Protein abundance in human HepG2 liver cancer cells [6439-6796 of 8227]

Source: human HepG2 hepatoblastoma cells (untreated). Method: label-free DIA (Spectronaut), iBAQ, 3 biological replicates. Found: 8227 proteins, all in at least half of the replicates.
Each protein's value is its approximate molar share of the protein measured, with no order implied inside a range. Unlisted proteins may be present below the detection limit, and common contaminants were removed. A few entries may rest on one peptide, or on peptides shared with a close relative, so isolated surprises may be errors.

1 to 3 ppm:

| Gene | Protein name |
| --- | --- |
| ABHD5 | 1-acylglycerol-3-phosphate O-acyltransferase ABHD5 |
| ABL1 | Tyrosine-protein kinase ABL1 |
| ABRAXAS1 | BRCA1-A complex subunit Abraxas 1 |
| ACAP1 | Arf-GAP with coiled-coil, ANK repeat and PH domain-containing protein 1 |
| ADAP1 | Arf-GAP with dual PH domain-containing protein 1 |
| ADARB1 | Double-stranded RNA-specific editase 1 |
| ADAT2 | tRNA-specific adenosine deaminase 2 |
| ADAT3 | Probable inactive tRNA-specific adenosine deaminase-like protein 3 |
| AKAP11 | A-kinase anchor protein 11 |
| ALDH1L2 | Mitochondrial 10-formyltetrahydrofolate dehydrogenase |
| ALG3 | Dol-P-Man:Man(5)GlcNAc(2)-PP-Dol alpha-1,3-mannosyltransferase |
| ALKBH8 | tRNA (carboxymethyluridine(34)-5-O)-methyltransferase ALKBH8 |
| ANKRD16 | Ankyrin repeat domain-containing protein 16 |
| ANKRD49 | Ankyrin repeat domain-containing protein 49 |
| AP4E1 | AP-4 complex subunit epsilon-1 |
| AP4M1 | AP-4 complex subunit mu-1 |
| APAF1 | Apoptotic protease-activating factor 1 |
| ARID4A | AT-rich interactive domain-containing protein 4A |
| ARL14EP | ARL14 effector protein |
| ARMC9 | LisH domain-containing protein ARMC9 |
| ARMCX1 | Armadillo repeat-containing X-linked protein 1 |
| ARMH3 | Armadillo-like helical domain-containing protein 3 |
| ASAP3 | Arf-GAP with SH3 domain, ANK repeat and PH domain-containing protein 3 |
| ATAT1 | Alpha-tubulin N-acetyltransferase 1 |
| ATP11C | Phospholipid-transporting ATPase IG |
| ATXN1 | Ataxin-1 |
| BACH1 | Transcription regulator protein BACH1 |
| BAK1 | Bcl-2 homologous antagonist/killer |
| BCAS1 | Breast carcinoma-amplified sequence 1 |
| BICD1 | Protein bicaudal D homolog 1 |
| BLTP3B | Bridge-like lipid transfer protein family member 3B |
| BPIFB2 | BPI fold-containing family B member 2 |
| BTBD2 | BTB/POZ domain-containing protein 2 |
| C11orf52 | Uncharacterized protein C11orf52 |
| C15orf39 | Uncharacterized protein C15orf39 |
| C3orf38 | Uncharacterized protein C3orf38 |
| C4B | Complement C4-B |
| C4BPB | C4b-binding protein beta chain |
| C6orf89 | Bombesin receptor-activated protein C6orf89 |
| C9orf50 | Uncharacterized protein C9orf50 |
| CAMK2B | Calcium/calmodulin-dependent protein kinase type II subunit beta |
| CAMKMT | Calmodulin-lysine N-methyltransferase |
| CAMSAP1 | Calmodulin-regulated spectrin-associated protein 1 |
| CAMSAP2 | Calmodulin-regulated spectrin-associated protein 2 |
| CBLB | E3 ubiquitin-protein ligase CBL-B |
| CCNL2 | Cyclin-L2 |
| CCPG1 | Cell cycle progression protein 1 |
| CCSER1 | Serine-rich coiled-coil domain-containing protein 1 |
| CD109 | CD109 antigen |
| CD58 | Lymphocyte function-associated antigen 3 |
| CD9 | CD9 antigen |
| CDKN2AIPNL | CDKN2AIP N-terminal-like protein |
| CEBPZOS | Protein CEBPZOS |
| CENPA | Histone H3-like centromeric protein A |
| CENPH | Centromere protein H |
| CENPS | Centromere protein S |
| CENPT | Centromere protein T |
| CEP76 | Centrosomal protein of 76 kDa |
| CEP78 | Centrosomal protein of 78 kDa |
| CFB | Complement factor B |
| CHPF2 | Chondroitin sulfate glucuronyltransferase |
| CHTF8 | Chromosome transmission fidelity protein 8 homolog |
| CIAO3 | Cytosolic iron-sulfur assembly component 3 |
| CIB1 | Calcium and integrin-binding protein 1 |
| CIT | Citron Rho-interacting kinase |
| CLCN3 | H(+)/Cl(-) exchange transporter 3 |
| CLDN4 | Claudin-4 |
| CLK2 | Dual specificity protein kinase CLK2 |
| CLSPN | Claspin |
| CNNM4 | Metal transporter CNNM4 |
| COBL | Protein cordon-bleu |
| COCH | Cochlin |
| COL6A2 | Collagen alpha-2(VI) chain |
| COQ4 | Ubiquinone biosynthesis protein COQ4 homolog, mitochondrial |
| CPB2 | Carboxypeptidase B2 |
| CPTP | Ceramide-1-phosphate transfer protein |
| CRBN | Protein cereblon |
| CSNK1G1 | Casein kinase I isoform gamma-1 |
| CTBS | Di-N-acetylchitobiase |
| CXCL16 | C-X-C motif chemokine 16 |
| CXorf38 | Uncharacterized protein CXorf38 |
| DCBLD1 | Discoidin, CUB and LCCL domain-containing protein 1 |
| DDHD1 | Phospholipase DDHD1 |
| DGKZ | Diacylglycerol kinase zeta |
| DIAPH2 | Protein diaphanous homolog 2 |
| DIP2A | Disco-interacting protein 2 homolog A |
| DKK1 | Dickkopf-related protein 1 |
| DNMBP | Dynamin-binding protein |
| DOCK6 | Dedicator of cytokinesis protein 6 |
| DONSON | Protein downstream neighbor of Son |
| EDRF1 | Erythroid differentiation-related factor 1 |
| EEF1AKMT2 | EEF1A lysine methyltransferase 2 |
| EFNB1 | Ephrin-B1 |
| EGFR | Epidermal growth factor receptor |
| EIF2AK3 | Eukaryotic translation initiation factor 2-alpha kinase 3 |
| EPN3 | Epsin-3 |
| ETNK2 | Ethanolamine kinase 2 |
| EVPL | Envoplakin |
| EXT1 | Exostosin-1 |
| F13A1 | Coagulation factor XIII A chain |
| FAM117B | Protein FAM117B |
| FAM118A | Protein FAM118A |
| FAM120C | Constitutive coactivator of PPAR-gamma-like protein 2 |
| FAM234A | Protein FAM234A |
| FAM241B | Protein FAM241B |
| FBXL20 | F-box/LRR-repeat protein 20 |
| FBXO28 | F-box only protein 28 |
| FBXW8 | F-box/WD repeat-containing protein 8 |
| FBXW9 | F-box/WD repeat-containing protein 9 |
| FHIP1B | FHF complex subunit HOOK-interacting protein 1B |
| FOXJ3 | Forkhead box protein J3 |
| FOXRED2 | FAD-dependent oxidoreductase domain-containing protein 2 |
| FRYL | Protein furry homolog-like |
| GATAD1 | GATA zinc finger domain-containing protein 1 |
| GGT7 | Glutathione hydrolase 7 |
| GID4 | Glucose-induced degradation protein 4 homolog |
| GLMP | Glycosylated lysosomal membrane protein |
| GPS2 | G protein pathway suppressor 2 |
| GRAMD4 | GRAM domain-containing protein 4 |
| GREB1 | Protein GREB1 |
| GRK6 | G protein-coupled receptor kinase 6 |
| GRPEL2 | GrpE protein homolog 2, mitochondrial |
| GSE1 | Genetic suppressor element 1 |
| GSTCD | Glutathione S-transferase C-terminal domain-containing protein |
| GSTM4 | Glutathione S-transferase Mu 4 |
| GTPBP2 | GTP-binding protein 2 |
| HEATR5A | HEAT repeat-containing protein 5A |
| HELZ | Probable helicase with zinc finger domain |
| HHEX | Hematopoietically-expressed homeobox protein HHEX |
| HIVEP3 | Transcription factor HIVEP3 |
| HOOK2 | Protein Hook homolog 2 |
| HSD11B2 | 11-beta-hydroxysteroid dehydrogenase type 2 |
| HUS1 | Checkpoint protein HUS1 |
| HYCC1 | Hyccin |
| IFT122 | Intraflagellar transport protein 122 homolog |
| INAVA | Innate immunity activator protein |
| ING1 | Inhibitor of growth protein 1 |
| INPP5K | Inositol polyphosphate 5-phosphatase K |
| IQGAP3 | Ras GTPase-activating-like protein IQGAP3 |
| IRAK4 | Interleukin-1 receptor-associated kinase 4 |
| ITGB1BP1 | Integrin beta-1-binding protein 1 |
| KANSL1 | KAT8 regulatory NSL complex subunit 1 |
| KATNAL1 | Katanin p60 ATPase-containing subunit A-like 1 |
| KBTBD6 | Kelch repeat and BTB domain-containing protein 6 |
| KCTD3 | BTB/POZ domain-containing protein KCTD3 |
| KDM1B | Lysine-specific histone demethylase 2 |
| KHDC4 | KH homology domain-containing protein 4 |
| KIAA0930 | Uncharacterized protein KIAA0930 |
| KIF16B | Kinesin-like protein KIF16B |
| KLF3 | Krueppel-like factor 3 |
| KLHL22 | Kelch-like protein 22 |
| KRIT1 | Krev interaction trapped protein 1 |
| L3MBTL2 | Lethal(3)malignant brain tumor-like protein 2 |
| LCMT2 | tRNA wybutosine-synthesizing protein 4 |
| LDLRAP1 | Low density lipoprotein receptor adapter protein 1 |
| LHFPL2 | LHFPL tetraspan subfamily member 2 protein |
| LIG4 | DNA ligase 4 |
| LIME1 | Lck-interacting transmembrane adapter 1 |
| LIPT2 | Octanoyl-[acyl-carrier-protein]:protein N-octanoyltransferase LIPT2, mitochondrial |
| LYSMD3 | LysM and putative peptidoglycan-binding domain-containing protein 3 |
| LZTR1 | Leucine-zipper-like transcriptional regulator 1 |
| MADD | MAP kinase-activating death domain protein |
| MAN2B2 | Epididymis-specific alpha-mannosidase |
| MAP3K2 | Mitogen-activated protein kinase kinase kinase 2 |
| MAPDA | N6-Methyl-AMP deaminase |
| MAPK12 | Mitogen-activated protein kinase 12 |
| MAPK1IP1L | MAPK-interacting and spindle-stabilizing protein-like |
| MASTL | Serine/threonine-protein kinase greatwall |
| MAU2 | MAU2 chromatid cohesion factor homolog |
| MBIP | MAP3K12-binding inhibitory protein 1 |
| MCRS1 | Microspherule protein 1 |
| MCUR1 | Mitochondrial calcium uniporter regulator 1 |
| ME3 | NADP-dependent malic enzyme, mitochondrial |
| MEA1 | Male-enhanced antigen 1 |
| MED10 | Mediator of RNA polymerase II transcription subunit 10 |
| MED14 | Mediator of RNA polymerase II transcription subunit 14 |
| MEF2D | Myocyte-specific enhancer factor 2D |
| METTL2B | tRNA N(3)-cytidine methyltransferase METTL2B |
| MEX3D | RNA-binding protein MEX3D |
| MGA | MAX gene-associated protein |
| MGAT5 | Alpha-1,6-mannosylglycoprotein 6-beta-N-acetylglucosaminyltransferase A |
| MID1 | E3 ubiquitin-protein ligase Midline-1 |
| MINK1 | Misshapen-like kinase 1 |
| MLX | Max-like protein X |
| MPLKIP | M-phase-specific PLK1-interacting protein |
| MRAS | Ras-related protein M-Ras |
| MRNIP | MRN complex-interacting protein |
| MSL1 | Male-specific lethal 1 homolog |
| MTIF3 | Translation initiation factor IF-3, mitochondrial |
| MTRF1 | Peptide chain release factor 1, mitochondrial |
| MYO15B | Unconventional myosin-XVB |
| N4BP1 | NEDD4-binding protein 1 |
| NAA38 | N-alpha-acetyltransferase 38, NatC auxiliary subunit |
| NABP2 | SOSS complex subunit B1 |
| NCOA6 | Nuclear receptor coactivator 6 |
| NCOA7 | Nuclear receptor coactivator 7 |
| NDOR1 | NADPH-dependent diflavin oxidoreductase 1 |
| NDUFAF8 | NADH dehydrogenase [ubiquinone] 1 alpha subcomplex assembly factor 8 |
| NIBAN1 | Protein Niban 1 |
| NME2P1 | Putative nucleoside diphosphate kinase |
| NPAT | Protein NPAT |
| NPRL3 | GATOR1 complex protein NPRL3 |
| NR2C1 | Nuclear receptor subfamily 2 group C member 1 |
| NSD3 | Histone-lysine N-methyltransferase NSD3 |
| OFD1 | Centriole and centriolar satellite protein OFD1 |
| OPTN | Optineurin |
| PAPOLG | Poly(A) polymerase gamma |
| PARP10 | Protein mono-ADP-ribosyltransferase PARP10 |
| PASK | PAS domain-containing serine/threonine-protein kinase |
| PCDHB2 | Protocadherin beta-2 |
| PCK1 | Phosphoenolpyruvate carboxykinase, cytosolic [GTP] |
| PDSS1 | All trans-polyprenyl-diphosphate synthase PDSS1 |
| PEMT | Phosphatidylethanolamine N-methyltransferase |
| PENK | Proenkephalin-A |
| PGM2L1 | Glucose 1,6-bisphosphate synthase |
| PHLDB3 | Pleckstrin homology-like domain family B member 3 |
| PIAS1 | E3 SUMO-protein ligase PIAS1 |
| PIAS2 | E3 SUMO-protein ligase PIAS2 |
| PIK3CA | Phosphatidylinositol 4,5-bisphosphate 3-kinase catalytic subunit alpha isoform |
| PIK3CB | Phosphatidylinositol 4,5-bisphosphate 3-kinase catalytic subunit beta isoform |
| PITPNM1 | Membrane-associated phosphatidylinositol transfer protein 1 |
| PLA2G4A | Cytosolic phospholipase A2 |
| PLEKHO2 | Pleckstrin homology domain-containing family O member 2 |
| POMGNT2 | Protein O-linked-mannose beta-1,4-N-acetylglucosaminyltransferase 2 |
| PPBP | Platelet basic protein |
| PPP3CC | Serine/threonine-protein phosphatase 2B catalytic subunit gamma isoform |
| PRAG1 | Inactive tyrosine-protein kinase PRAG1 |
| PRKCZ | Protein kinase C zeta type |
| PRKD2 | Serine/threonine-protein kinase D2 |
| PRMT9 | Protein arginine N-methyltransferase 9 |
| PRR11 | Proline-rich protein 11 |
| PRSS48 | Serine protease 48 |
| PTGFRN | Prostaglandin F2 receptor negative regulator |
| PTGS2 | Prostaglandin G/H synthase 2 |
| PUSL1 | tRNA pseudouridine synthase-like 1 |
| PXK | PX domain-containing protein kinase-like protein |
| R3HCC1 | R3H and coiled-coil domain-containing protein 1 |
| R3HDM1 | R3H domain-containing protein 1 |
| RAB17 | Ras-related protein Rab-17 |
| RAB31 | Ras-related protein Rab-31 |
| RAB3B | Ras-related protein Rab-3B |
| RAB3IP | Rab-3A-interacting protein |
| RAB42 | Ras-related protein Rab-42 |
| RAD9A | Cell cycle checkpoint control protein RAD9A |
| RAP2A | Ras-related protein Rap-2a |
| RAPGEF6 | Rap guanine nucleotide exchange factor 6 |
| RASAL2 | Ras GTPase-activating protein nGAP |
| RAVER2 | Ribonucleoprotein PTB-binding 2 |
| RBL1 | Retinoblastoma-like protein 1 |
| RFLNB | Refilin-B |
| RGL2 | Ral guanine nucleotide dissociation stimulator-like 2 |
| RILP | Rab-interacting lysosomal protein |
| RNASE4 | Ribonuclease 4 |
| RNF128 | E3 ubiquitin-protein ligase RNF128 |
| RNF138 | E3 ubiquitin-protein ligase RNF138 |
| RNF146 | E3 ubiquitin-protein ligase RNF146 |
| RNF185 | E3 ubiquitin-protein ligase RNF185 |
| RNF34 | E3 ubiquitin-protein ligase RNF34 |
| RPAP2 | Putative RNA polymerase II subunit B1 CTD phosphatase RPAP2 |
| RPL10L | Ribosomal protein uL16-like |
| SCYL3 | Protein-associating with the carboxyl-terminal domain of ezrin |
| SELENON | Selenoprotein N |
| SELENOO | Protein adenylyltransferase SelO, mitochondrial |
| SENP2 | Sentrin-specific protease 2 |
| SEPSECS | O-phosphoseryl-tRNA(Sec) selenium transferase |
| SERPINI1 | Neuroserpin |
| SEZ6L2 | Seizure 6-like protein 2 |
| SGK3 | Serine/threonine-protein kinase Sgk3 |
| SGPP1 | Sphingosine-1-phosphate phosphatase 1 |
| SH3BP5L | SH3 domain-binding protein 5-like |
| SH3PXD2A | SH3 and PX domain-containing protein 2A |
| SHANK2 | SH3 and multiple ankyrin repeat domains protein 2 |
| SHROOM1 | Protein Shroom1 |
| SIDT2 | SID1 transmembrane family member 2 |
| SIK2 | Serine/threonine-protein kinase SIK2 |
| SIN3B | Paired amphipathic helix protein Sin3b |
| SLC25A16 | Solute carrier family 25 member 16 |
| SLC27A3 | Long-chain fatty acid transport protein 3 |
| SLC2A4 | Solute carrier family 2, facilitated glucose transporter member 4 |
| SLC2A6 | Solute carrier family 2, facilitated glucose transporter member 6 |
| SLC30A6 | Zinc transporter 6 |
| SLC31A1 | High affinity copper uptake protein 1 |
| SLC35A3 | UDP-N-acetylglucosamine transporter |
| SLC39A3 | Zinc transporter ZIP3 |
| SLC39A6 | Zinc transporter ZIP6 |
| SLC41A3 | Solute carrier family 41 member 3 |
| SLC46A1 | Proton-coupled folate transporter |
| SLC9A1 | Sodium/hydrogen exchanger 1 |
| SLC9A6 | Sodium/hydrogen exchanger 6 |
| SLX4IP | Protein SLX4IP |
| SMAD5 | Mothers against decapentaplegic homolog 5 |
| SMPD1 | Sphingomyelin phosphodiesterase |
| SMTN | Smoothelin |
| SMURF1 | E3 ubiquitin-protein ligase SMURF1 |
| SMYD4 | Protein-lysine N-methyltransferase SMYD4 |
| SNAPC5 | snRNA-activating protein complex subunit 5 |
| SP110 | Sp110 nuclear body protein |
| SPEN | Msx2-interacting protein |
| SPPL2B | Signal peptide peptidase-like 2B |
| SRGAP1 | SLIT-ROBO Rho GTPase-activating protein 1 |
| SSNA1 | Microtubule nucleation factor SSNA1 |
| SSX2IP | Afadin- and alpha-actinin-binding protein |
| STXBP5 | Syntaxin-binding protein 5 |
| SUPT20H | Transcription factor SPT20 homolog |
| SYNE2 | Nesprin-2 |
| SYTL1 | Synaptotagmin-like protein 1 |
| TAB3 | TGF-beta-activated kinase 1 and MAP3K7-binding protein 3 |
| TAF5L | TAF5-like RNA polymerase II p300/CBP-associated factor-associated factor 65 kDa subunit 5L |
| TANGO6 | Transport and Golgi organization protein 6 homolog |
| TANK | TRAF family member-associated NF-kappa-B activator |
| TARBP1 | tRNA (guanosine(18)-2'-O)-methyltransferase TARBP1 |
| TASOR2 | Protein TASOR 2 |
| TBC1D7 | TBC1 domain family member 7 |
| TEAD4 | Transcriptional enhancer factor TEF-3 |
| TEX15 | Testis-expressed protein 15 |
| TGFBR1 | TGF-beta receptor type-1 |
| TGS1 | Trimethylguanosine synthase |
| THAP12 | 52 kDa repressor of the inhibitor of the protein kinase |
| TIMP1 | Metalloproteinase inhibitor 1 |
| TMEM242 | Transmembrane protein 242 |
| TMEM35B | Transmembrane protein 35B |
| TNFAIP3 | Tumor necrosis factor alpha-induced protein 3 |
| TRAPPC13 | Trafficking protein particle complex subunit 13 |
| TRIM38 | E3 ubiquitin-protein ligase TRIM38 |
| TRIM41 | E3 ubiquitin-protein ligase TRIM41 |
| TRIT1 | tRNA dimethylallyltransferase |
| TRMT13 | tRNA:m(4)X modification enzyme TRM13 homolog |
| TRPV2 | Transient receptor potential cation channel subfamily V member 2 |
| TSC22D2 | TSC22 domain family protein 2 |
| TSPYL2 | Testis-specific Y-encoded-like protein 2 |
| TSSK4 | Testis-specific serine/threonine-protein kinase 4 |
| TTC7A | Tetratricopeptide repeat protein 7A |
| TTF1 | Transcription termination factor 1 |
| TUBE1 | Tubulin epsilon chain |
| TUBGCP6 | Gamma-tubulin complex component 6 |
| TUFT1 | Tuftelin |
| TULP3 | Tubby-related protein 3 |
| TUT4 | Terminal uridylyltransferase 4 |
| TUT7 | Terminal uridylyltransferase 7 |
| UIMC1 | BRCA1-A complex subunit RAP80 |
| USH1C | Harmonin |
| USP6NL | USP6 N-terminal-like protein |
| VCAN | Versican core protein |
| VEZT | Vezatin |
| VLDLR | Very low-density lipoprotein receptor |
| VPS41 | Vacuolar protein sorting-associated protein 41 homolog |
| VPS54 | Vacuolar protein sorting-associated protein 54 |
| WEE1 | Wee1-like protein kinase |
| WRN | Bifunctional 3'-5' exonuclease/ATP-dependent helicase WRN |
| WWC2 | Protein WWC2 |
| WWTR1 | WW domain-containing transcription regulator protein 1 |
| ZFAND3 | AN1-type zinc finger protein 3 |
| ZFYVE27 | Protrudin |
| ZNF556 | Zinc finger protein 556 |
| ZNF592 | Zinc finger protein 592 |
| ZNG1B | Zinc-regulated GTPase metalloprotein activator 1B |
| ZSWIM8 | Zinc finger SWIM domain-containing protein 8 |
| ZWINT | Outer kinetochore KNL1 complex subunit ZWINT |